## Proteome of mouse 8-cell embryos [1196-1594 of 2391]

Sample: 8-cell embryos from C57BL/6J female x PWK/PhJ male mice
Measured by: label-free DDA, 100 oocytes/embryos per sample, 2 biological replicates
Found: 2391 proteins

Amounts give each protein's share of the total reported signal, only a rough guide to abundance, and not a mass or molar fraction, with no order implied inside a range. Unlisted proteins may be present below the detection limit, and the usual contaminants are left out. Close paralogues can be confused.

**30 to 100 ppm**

| gene name | description |
| --- | --- |
| Abce1 | ATP-binding cassette sub-family E member 1 |
| Actl6a | Actin-like protein 6A |
| Arhgap12 | Rho GTPase-activating protein 12 |
| Atp5mg | ATP synthase F(0) complex subunit g, mitochondrial |
| Brox | BRO1 domain-containing protein BROX |
| Chmp5 | Charged multivesicular body protein 5 |
| Ctsb | Cathepsin B |
| Cttn | Src substrate cortactin |
| Dhx15 | ATP-dependent RNA helicase DHX15 |
| Dkc1 | H/ACA ribonucleoprotein complex subunit DKC1 |
| Dnajc9 | DnaJ homolog subfamily C member 9 |
| Dnm2 | Dynamin-2 |
| Echdc3 | Enoyl-CoA hydratase domain-containing protein 3, mitochondrial |
| Eif2ak4 | eIF-2-alpha kinase GCN2 |
| Elac2 | Zinc phosphodiesterase ELAC protein 2 |
| Eps15l1 | Epidermal growth factor receptor substrate 15-like 1 |
| Erlin2 | Erlin-2 |
| Esyt1 | Extended synaptotagmin-1 |
| Fermt2 | Fermitin family homolog 2 |
| Gm2a | Ganglioside GM2 activator |
| Igf2bp3 | Insulin-like growth factor 2 mRNA-binding protein 3 |
| Ist1 | IST1 homolog |
| Kpna3 | Importin subunit alpha-4 |
| Lsm7 | U6 snRNA-associated Sm-like protein LSm7 |
| Lsm8 | U6 snRNA-associated Sm-like protein LSm8 |
| Macf1 | Microtubule-actin cross-linking factor 1, isoforms 1/2/3/4 |
| Man2c1 | Alpha-mannosidase 2C1 |
| Mcm2 | DNA replication licensing factor MCM2 |
| Mindy3 | Ubiquitin carboxyl-terminal hydrolase MINDY-3 |
| Mlec | Malectin |
| Necap2 | Adaptin ear-binding coat-associated protein 2 |
| Nlrp4e | NACHT, LRR and PYD domains-containing protein 4E |
| Npc2 | NPC intracellular cholesterol transporter 2 |
| Nrbp1 | Nuclear receptor-binding protein |
| Nsun2 | RNA cytosine C(5)-methyltransferase NSUN2 |
| Nucb1 | Nucleobindin-1 |
| Nudt2 | Bis(5'-nucleosyl)-tetraphosphatase [asymmetrical] |
| Nup37 | Nucleoporin Nup37 |
| Oat | Ornithine aminotransferase, mitochondrial |
| Osbp | Oxysterol-binding protein 1 |
| Pcbd1 | Pterin-4-alpha-carbinolamine dehydratase |
| Pmm2 | Phosphomannomutase 2 |
| Por | NADPH--cytochrome P450 reductase |
| Ppp2r5c | Serine/threonine-protein phosphatase 2A 56 kDa regulatory subunit gamma isoform |
| Prpf8 | Pre-mRNA-processing-splicing factor 8 |
| Prpsap2 | Phosphoribosyl pyrophosphate synthase-associated protein 2 |
| Rab5b | Ras-related protein Rab-5B |
| Ranbp2 | E3 SUMO-protein ligase RanBP2 |
| Rcc1 | Regulator of chromosome condensation |
| Rida | 2-iminobutanoate/2-iminopropanoate deaminase |
| Rpa1 | Replication protein A 70 kDa DNA-binding subunit |
| Rpl36a | Large ribosomal subunit protein eL42 |
| Rps15a | Small ribosomal subunit protein uS8 |
| Sar1a | Small COPII coat GTPase SAR1A |
| Sarnp | SAP domain-containing ribonucleoprotein |
| Sephs2 | Selenide, water dikinase 2 |
| Sf3b1 | Splicing factor 3B subunit 1 |
| Sf3b3 | Splicing factor 3B subunit 3 |
| Sh3bgrl3 | SH3 domain-binding glutamic acid-rich-like protein 3 |
| Sh3glb2 | Endophilin-B2 |
| Sirt5 | NAD-dependent protein deacylase sirtuin-5, mitochondrial |
| Spag1 | Sperm-associated antigen 1 |
| Spry4 | Protein sprouty homolog 4 |
| Sptbn1 | Spectrin beta chain, non-erythrocytic 1 |
| Srrm2 | Serine/arginine repetitive matrix protein 2 |
| Srsf7 | Serine/arginine-rich splicing factor 7 |
| Synj1 | Synaptojanin-1 |
| Tm9sf3 | Transmembrane 9 superfamily member 3 |
| Tpm1/Tpm2 | Tropomyosin alpha-1 chain |
| Trim43a | Tripartite motif-containing protein 43A |
| Tsfm | Elongation factor Ts, mitochondrial |
| Tsnax | Translin-associated protein X |
| Ube3a | Ubiquitin-protein ligase E3A |
| Umps | Uridine 5'-monophosphate synthase |
| Uqcc2 | Ubiquinol-cytochrome c reductase complex assembly factor 2 |
| Vps4a | Vacuolar protein sorting-associated protein 4A |
| Wnk2 | Serine/threonine-protein kinase WNK2 |
| Wsb1 | WD repeat and SOCS box-containing protein 1 |

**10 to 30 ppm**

| gene | name |
| --- | --- |
| Aaas | Aladin |
| Abcb6 | ATP-binding cassette sub-family B member 6 |
| Abcb7 | Iron-sulfur clusters transporter ABCB7, mitochondrial |
| Abhd10 | Palmitoyl-protein thioesterase ABHD10, mitochondrial |
| Abr | Active breakpoint cluster region-related protein |
| Acad10 | Acyl-CoA dehydrogenase family member 10 |
| Acad11 | Acyl-CoA dehydrogenase family member 11 |
| Acadl | Long-chain specific acyl-CoA dehydrogenase, mitochondrial |
| Acsf2 | Medium-chain acyl-CoA ligase ACSF2, mitochondrial |
| Actr1b | Beta-centractin |
| Acyp1 | Acylphosphatase-1 |
| Adpgk | ADP-dependent glucokinase |
| Akap1 | A-kinase anchor protein 1, mitochondrial |
| Akap8 | A-kinase anchor protein 8 |
| Alad | Delta-aminolevulinic acid dehydratase |
| Aldh16a1 | Aldehyde dehydrogenase family 16 member A1 |
| Aldh3a2 | Aldehyde dehydrogenase family 3 member A2 |
| Alyref/Alyref2 | THO complex subunit 4 |
| Amacr | Alpha-methylacyl-CoA racemase |
| Ankrd44 | Serine/threonine-protein phosphatase 6 regulatory ankyrin repeat subunit B |
| Anp32e | Acidic leucine-rich nuclear phosphoprotein 32 family member E |
| Ap1g1 | AP-1 complex subunit gamma-1 |
| Ap2a1 | AP-2 complex subunit alpha-1 |
| Ap3b1 | AP-3 complex subunit beta-1 |
| Ap3d1 | AP-3 complex subunit delta-1 |
| Apex1 | DNA repair nuclease/redox regulator APEX1 |
| Arl1 | ADP-ribosylation factor-like protein 1 |
| Arpp19 | cAMP-regulated phosphoprotein 19 |
| Atg12 | Ubiquitin-like protein ATG12 |
| Atg3 | Ubiquitin-like-conjugating enzyme ATG3 |
| Atg7 | Ubiquitin-like modifier-activating enzyme ATG7 |
| Atl2 | Atlastin-2 |
| Atp1b3 | Sodium/potassium-transporting ATPase subunit beta-3 |
| Atp6ap1 | V-type proton ATPase subunit S1 |
| Atp6ap2 | Renin receptor |
| Aurka | Aurora kinase A |
| Aven | Cell death regulator Aven |
| Carm1 | Histone-arginine methyltransferase CARM1 |
| Cbx1 | Chromobox protein homolog 1 |
| Cd2ap | CD2-associated protein |
| Cdc42bpb | Serine/threonine-protein kinase MRCK beta |
| Cdh1 | Cadherin-1 |
| Cep55 | Centrosomal protein of 55 kDa |
| Cfdp1 | Craniofacial development protein 1 |
| Cgn | Cingulin |
| Cit | Citron Rho-interacting kinase |
| Cited1 | Cbp/p300-interacting transactivator 1 |
| Clint1 | Clathrin interactor 1 |
| Clpx | ATP-dependent clpX-like chaperone, mitochondrial |
| Cnot3 | CCR4-NOT transcription complex subunit 3 |
| Cnot9 | CCR4-NOT transcription complex subunit 9 |
| Coa7 | Cytochrome c oxidase assembly factor 7 |
| Cops7b | COP9 signalosome complex subunit 7b |
| Coro7 | Coronin-7 |
| Cotl1 | Coactosin-like protein |
| Cox6a1 | Cytochrome c oxidase subunit 6A1, mitochondrial |
| Cox6c | Cytochrome c oxidase subunit 6C |
| Cpne1 | Copine-1 |
| Creld2 | Protein disulfide isomerase Creld2 |
| Crkl | Crk-like protein |
| Csad | Cysteine sulfinic acid decarboxylase |
| Cstb | Cystatin-B |
| Ctbp2 | C-terminal-binding protein 2 |
| Ctnnd1 | Catenin delta-1 |
| Ctsl | Procathepsin L |
| Cul5 | Cullin-5 |
| Dcaf8 | DDB1- and CUL4-associated factor 8 |
| Ddx18 | ATP-dependent RNA helicase DDX18 |
| Degs1 | Sphingolipid delta(4)-desaturase DES1 |
| Dek | Protein DEK |
| Dhodh | Dihydroorotate dehydrogenase (quinone), mitochondrial |
| Dnah1 | Dynein axonemal heavy chain 1 |
| Dnajb1 | DnaJ homolog subfamily B member 1 |
| Dnajc11 | DnaJ homolog subfamily C member 11 |
| Dnajc2 | DnaJ homolog subfamily C member 2 |
| Dnpep | Aspartyl aminopeptidase |
| Dop1b | Protein DOP1B |
| Drg2 | Developmentally-regulated GTP-binding protein 2 |
| Dtymk | Thymidylate kinase |
| Echdc1 | Ethylmalonyl-CoA decarboxylase |
| Eefsec | Selenocysteine-specific elongation factor |
| Efl1 | Elongation factor-like GTPase 1 |
| Ehd1 | EH domain-containing protein 1 |
| Eif2b1 | Translation initiation factor eIF2B subunit alpha |
| Eif2b4 | Translation initiation factor eIF2B subunit delta |
| Emc8 | ER membrane protein complex subunit 8 |
| Enoph1 | Enolase-phosphatase E1 |
| Eps15 | Epidermal growth factor receptor substrate 15 |
| Etfdh | Electron transfer flavoprotein-ubiquinone oxidoreductase, mitochondrial |
| Ezh2 | Histone-lysine N-methyltransferase EZH2 |
| Faf1 | FAS-associated factor 1 |
| Fam114a2 | Protein FAM114A2 |
| Fam162a | Protein FAM162A |
| Fam177a1 | Protein FAM177A1 |
| Fbxl20 | F-box/LRR-repeat protein 20 |
| Fdps | Farnesyl pyrophosphate synthase |
| Fis1 | Mitochondrial fission 1 protein |
| Fkbp2 | Peptidyl-prolyl cis-trans isomerase FKBP2 |
| Focad | Focadhesin |
| Ftsj3 | pre-rRNA 2'-O-ribose RNA methyltransferase FTSJ3 |
| Gcc2 | GRIP and coiled-coil domain-containing protein 2 |
| Gch1 | GTP cyclohydrolase 1 |
| Gcsh | Glycine cleavage system H protein, mitochondrial |
| Gfer | FAD-linked sulfhydryl oxidase ALR |
| Gnas | Guanine nucleotide-binding protein G(s) subunit alpha isoforms XLas |
| Gnb4 | Guanine nucleotide-binding protein subunit beta-4 |
| Gnl3 | Guanine nucleotide-binding protein-like 3 |
| Gnpat | Dihydroxyacetone phosphate acyltransferase |
| Gnpnat1 | Glucosamine 6-phosphate N-acetyltransferase |
| Golm1 | Golgi membrane protein 1 |
| Gspt2 | Eukaryotic peptide chain release factor GTP-binding subunit ERF3B |
| Gsta1/Gsta2 | Glutathione S-transferase A1 |
| Gstk1 | Glutathione S-transferase kappa 1 |
| H1-1 | Histone H1.1 |
| H1-4 | Histone H1.4 |
| H2ac20/Hist2h2aa1 | Histone H2A type 2-C |
| Hat1 | Histone acetyltransferase type B catalytic subunit |
| Hccs | Holocytochrome c-type synthase |
| Hcfc1 | Host cell factor 1 |
| Hdac6 | Protein deacetylase HDAC6 |
| Hdhd2 | Haloacid dehalogenase-like hydrolase domain-containing protein 2 |
| Hikeshi | Protein Hikeshi |
| Hnrnpul2 | Heterogeneous nuclear ribonucleoprotein U-like protein 2 |
| Hsbp1 | Heat shock factor-binding protein 1 |
| Hypk | Huntingtin-interacting protein K |
| Ide | Insulin-degrading enzyme |
| Ilf3 | Interleukin enhancer-binding factor 3 |
| Ipo4 | Importin-4 |
| Isca1 | Iron-sulfur cluster assembly 1 homolog, mitochondrial |
| Itpa | Inosine triphosphate pyrophosphatase |
| Khdrbs1 | KH domain-containing, RNA-binding, signal transduction-associated protein 1 |
| L2hgdh | L-2-hydroxyglutarate dehydrogenase, mitochondrial |
| Lap3 | Cytosol aminopeptidase |
| Lmna | Prelamin-A/C |
| Lrrc57 | Leucine-rich repeat-containing protein 57 |
| Lztfl1 | Leucine zipper transcription factor-like protein 1 |
| Magoh/Magohb | Protein mago nashi homolog |
| Manf | Mesencephalic astrocyte-derived neurotrophic factor |
| Mapk8 | Mitogen-activated protein kinase 8 |
| Mcee | Methylmalonyl-CoA epimerase, mitochondrial |
| Mcm4 | DNA replication licensing factor MCM4 |
| Mcm7 | DNA replication licensing factor MCM7 |
| Mff | Mitochondrial fission factor |
| Mien1 | Migration and invasion enhancer 1 |
| Mindy1 | Ubiquitin carboxyl-terminal hydrolase MINDY-1 |
| Mpi | Mannose-6-phosphate isomerase |
| Mrpl12 | Large ribosomal subunit protein bL12m |
| Mrto4 | mRNA turnover protein 4 homolog |
| Msra | Mitochondrial peptide methionine sulfoxide reductase |
| Mta3 | Metastasis-associated protein MTA3 |
| Mtatp8 | ATP synthase F(0) complex subunit 8 |
| Mtco1 | Cytochrome c oxidase subunit 1 |
| Mtfr1l | Mitochondrial fission regulator 1-like |
| Mtmr7 | Phosphatidylinositol-3-phosphate phosphatase MTMR7 |
| Mtor | Serine/threonine-protein kinase mTOR |
| Mtx1 | Metaxin-1 |
| Mtx2 | Metaxin-2 |
| Myef2 | Myelin expression factor 2 |
| Myo1b | Unconventional myosin-Ib |
| Naa15 | N-alpha-acetyltransferase 15, NatA auxiliary subunit |
| Naa16 | N-alpha-acetyltransferase 16, NatA auxiliary subunit |
| Naa30 | N-alpha-acetyltransferase 30 |
| Nae1 | NEDD8-activating enzyme E1 regulatory subunit |
| Naprt | Nicotinate phosphoribosyltransferase |
| Ncbp1 | Nuclear cap-binding protein subunit 1 |
| Nckap1 | Nck-associated protein 1 |
| Ndufb11 | NADH dehydrogenase [ubiquinone] 1 beta subcomplex subunit 11, mitochondrial |
| Ndufb5 | NADH dehydrogenase [ubiquinone] 1 beta subcomplex subunit 5, mitochondrial |
| Ndufs4 | NADH dehydrogenase [ubiquinone] iron-sulfur protein 4, mitochondrial |
| Ndufs6 | NADH dehydrogenase [ubiquinone] iron-sulfur protein 6, mitochondrial |
| Ndufs7 | NADH dehydrogenase [ubiquinone] iron-sulfur protein 7, mitochondrial |
| Nhlrc2 | NHL repeat-containing protein 2 |
| Nomo1 | BOS complex subunit NOMO1 |
| Nono | Non-POU domain-containing octamer-binding protein |
| Nop2 | 28S rRNA (cytosine-C(5))-methyltransferase |
| Nop58 | Nucleolar protein 58 |
| Nudt7 | Peroxisomal coenzyme A diphosphatase NUDT7 |
| Nup160 | Nuclear pore complex protein Nup160 |
| Nup62 | Nuclear pore glycoprotein p62 |
| Nup98 | Nuclear pore complex protein Nup98-Nup96 |
| Ociad1 | OCIA domain-containing protein 1 |
| Osbpl8 | Oxysterol-binding protein-related protein 8 |
| Oxsr1 | Serine/threonine-protein kinase OSR1 |
| Pabpn1 | Polyadenylate-binding protein 2 |
| Pafah1b2 | Platelet-activating factor acetylhydrolase IB subunit alpha2 |
| Pak2 | Serine/threonine-protein kinase PAK 2 |
| Pam16 | Mitochondrial import inner membrane translocase subunit TIM16 |
| Pank1 | Pantothenate kinase 1 |
| Pcbd2 | Pterin-4-alpha-carbinolamine dehydratase 2 |
| Pdcd11 | Protein RRP5 homolog |
| Pdk3 | [Pyruvate dehydrogenase (acetyl-transferring)] kinase isozyme 3, mitochondrial |
| Pex11b | Peroxisomal membrane protein 11B |
| Pex19 | Peroxisomal biogenesis factor 19 |
| Pfas | Phosphoribosylformylglycinamidine synthase |
| Pgrmc2 | Membrane-associated progesterone receptor component 2 |
| Pigs | GPI-anchor transamidase component PIGS |
| Pip4k2c | Phosphatidylinositol 5-phosphate 4-kinase type-2 gamma |
| Pithd1 | PITH domain-containing protein 1 |
| Pmm1 | Phosphomannomutase 1 |
| Polr1c | DNA-directed RNA polymerases I and III subunit RPAC1 |
| Polr2h | DNA-directed RNA polymerases I, II, and III subunit RPABC3 |
| Ppa2 | Inorganic pyrophosphatase 2, mitochondrial |
| Ppfibp2 | Liprin-beta-2 |
| Ppih | Peptidyl-prolyl cis-trans isomerase H |
| Ppm1h | Protein phosphatase 1H |
| Ppp4r1 | Serine/threonine-protein phosphatase 4 regulatory subunit 1 |
| Ppp6c | Serine/threonine-protein phosphatase 6 catalytic subunit |
| Prkaa1 | 5'-AMP-activated protein kinase catalytic subunit alpha-1 |
| Prkab1 | 5'-AMP-activated protein kinase subunit beta-1 |
| Prkag1 | 5'-AMP-activated protein kinase subunit gamma-1 |
| Prkcd | Protein kinase C delta type |
| Prkcsh | Glucosidase 2 subunit beta |
| Prkd1 | Serine/threonine-protein kinase D1 |
| Prmt5 | Protein arginine N-methyltransferase 5 |
| Prpf40a | Pre-mRNA-processing factor 40 homolog A |
| Prpsap1 | Phosphoribosyl pyrophosphate synthase-associated protein 1 |
| Ptges3 | Prostaglandin E synthase 3 |
| Ptgr1 | Prostaglandin reductase 1 |
| Rab18 | Ras-related protein Rab-18 |
| Rab9a | Ras-related protein Rab-9A |
| Rabggtb | Geranylgeranyl transferase type-2 subunit beta |
| Racgap1 | Rac GTPase-activating protein 1 |
| Rae1 | mRNA export factor |
| Rala/Ralb | Ras-related protein Ral-A |
| Rbm17 | Splicing factor 45 |
| Rbm28 | RNA-binding protein 28 |
| Rbm39 | RNA-binding protein 39 |
| Rbm8a | RNA-binding protein 8A |
| Rbmxl1/Rbmx | RNA binding motif protein, X-linked-like-1 |
| Rfk | Riboflavin kinase |
| Rhot2 | Mitochondrial Rho GTPase 2 |
| Rif1 | Telomere-associated protein RIF1 |
| Rmdn1 | Regulator of microtubule dynamics protein 1 |
| Rnh1 | Ribonuclease inhibitor |
| Rnmt | mRNA cap guanine-N(7) methyltransferase |
| Rpa3 | Replication protein A 14 kDa subunit |
| Rpia | Ribose-5-phosphate isomerase |
| Rps6ka1/Rps6ka2 | Ribosomal protein S6 kinase alpha-1 |
| Rps6ka3 | Ribosomal protein S6 kinase alpha-3 |
| Rras2 | Ras-related protein R-Ras2 |
| RtcA | RNA 3'-terminal phosphate cyclase |
| Safb/Safb2 | Scaffold attachment factor B1 |
| Scamp3 | Secretory carrier-associated membrane protein 3 |
| Scfd2 | Sec1 family domain-containing protein 2 |
| Scyl2 | SCY1-like protein 2 |
| Septin7 | Septin-7 |
| Sf3b4 | Splicing factor 3B subunit 4 |
| Shmt1 | Serine hydroxymethyltransferase, cytosolic |
| Shmt2 | Serine hydroxymethyltransferase, mitochondrial |
| Slc12a7 | Solute carrier family 12 member 7 |
| Slc25a1 | Tricarboxylate transport protein, mitochondrial |
| Slc25a35 | Solute carrier family 25 member 35 |
| Slc30a3 | Probable proton-coupled zinc antiporter SLC30A3 |
| Slc5a6 | Sodium-dependent multivitamin transporter |
| Smarcc1/Smarcc2 | SWI/SNF complex subunit SMARCC1 |
| Smc2 | Structural maintenance of chromosomes protein 2 |
| Smc4 | Structural maintenance of chromosomes protein 4 |
| Snrpa1 | U2 small nuclear ribonucleoprotein A' |
| Snrpb/Snrpn | Small nuclear ribonucleoprotein-associated protein B |
| Snx3 | Sorting nexin-3 |
| Sp110 | Sp110 nuclear body protein |
| Srp54 | Signal recognition particle subunit SRP54 |
| Srsf3 | Serine/arginine-rich splicing factor 3 |
| Srsf5 | Serine/arginine-rich splicing factor 5 |
| Srsf6 | Serine/arginine-rich splicing factor 6 |
| Ssr1 | Translocon-associated protein subunit alpha |
| Stk24 | Serine/threonine-protein kinase 24 |
| Stmn2 | Stathmin-2 |
| Stmn3 | Stathmin-3 |
| Stt3b | Dolichyl-diphosphooligosaccharide--protein glycosyltransferase subunit STT3B |
| Stx5 | Syntaxin-5 |
| Surf4 | Surfeit locus protein 4 |
| Syap1 | Synapse-associated protein 1 |
| Tagln2 | Transgelin-2 |
| Tcof1 | Treacle protein |
| Timm13 | Mitochondrial import inner membrane translocase subunit Tim13 |
| Timm9 | Mitochondrial import inner membrane translocase subunit Tim9 |
| Tiprl | TIP41-like protein |
| Tmed5 | Transmembrane emp24 domain-containing protein 5 |
| Tmem168 | Transmembrane protein 168 |
| Tmpo | Lamina-associated polypeptide 2, isoforms alpha/zeta |
| Tollip | Toll-interacting protein |
| Tomm22 | Mitochondrial import receptor subunit TOM22 homolog |
| Tomm40 | Mitochondrial import receptor subunit TOM40 homolog |
| Trip13 | Pachytene checkpoint protein 2 homolog |
| Trnt1 | CCA tRNA nucleotidyltransferase 1, mitochondrial |
| Ttc1 | Tetratricopeptide repeat protein 1 |
| Txlna | Alpha-taxilin |
| Tyms | Thymidylate synthase |
| Uba3 | NEDD8-activating enzyme E1 catalytic subunit |
| Ube2h | Ubiquitin-conjugating enzyme E2 H |
| Ube2v1/Ube2v2 | Ubiquitin-conjugating enzyme E2 variant 1 |
| Ube2z | Ubiquitin-conjugating enzyme E2 Z |
| Ubl4a | Ubiquitin-like protein 4A |
| Ubqln2 | Ubiquilin-2 |
| Uchl5 | Ubiquitin carboxyl-terminal hydrolase isozyme L5 |
| Ufd1 | Ubiquitin recognition factor in ER-associated degradation protein 1 |
| Ugp2 | UTP--glucose-1-phosphate uridylyltransferase |
| Uqcc1 | Ubiquinol-cytochrome c reductase complex assembly factor 1 |
| Uqcrq | Cytochrome b-c1 complex subunit 8 |
| Usp10 | Ubiquitin carboxyl-terminal hydrolase 10 |
| Usp46 | Ubiquitin carboxyl-terminal hydrolase 46 |
| Usp47 | Ubiquitin carboxyl-terminal hydrolase 47 |
| Vamp8 | Vesicle-associated membrane protein 8 |
| Vars1 | Valine--tRNA ligase |
| Vcpip1 | Deubiquitinating protein VCPIP1 |
| Vma12 | Vacuolar ATPase assembly protein VMA12 |
| Vma21 | Vacuolar ATPase assembly integral membrane protein Vma21 |
| Vps13a | Intermembrane lipid transfer protein VPS13A |
| Vps33b | Vacuolar protein sorting-associated protein 33B |
| Wdr11 | WD repeat-containing protein 11 |
| Wdr37 | WD repeat-containing protein 37 |
| Wdr48 | WD repeat-containing protein 48 |
| Wnk1 | Serine/threonine-protein kinase WNK1 |
| Xpnpep1 | Xaa-Pro aminopeptidase 1 |
| Ykt6 | Synaptobrevin homolog YKT6 |
| Yme1l1 | ATP-dependent zinc metalloprotease YME1L1 |
| Zc3h15 | Zinc finger CCCH domain-containing protein 15 |
| Zfp57 | Zinc finger protein 57 |
| Zng1 | Zinc-regulated GTPase metalloprotein activator 1 |
| Zpr1 | Zinc finger protein ZPR1 |